== RRM domain-containing protein (orf19.12353) in Candida albicans ==

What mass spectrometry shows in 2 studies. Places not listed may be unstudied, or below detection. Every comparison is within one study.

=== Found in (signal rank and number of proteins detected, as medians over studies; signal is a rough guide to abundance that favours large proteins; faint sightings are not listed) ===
- cultured cells | rank 1400 of 3300 (1 study)
- bone marrow-derived macrophages (Mus musculus with Candida albicans) | rank 5500 of 9300 (1 study)

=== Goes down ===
- Lee medium vs YNB minimal medium, in Candida albicans SC5314 cells: 2.2x (n=4)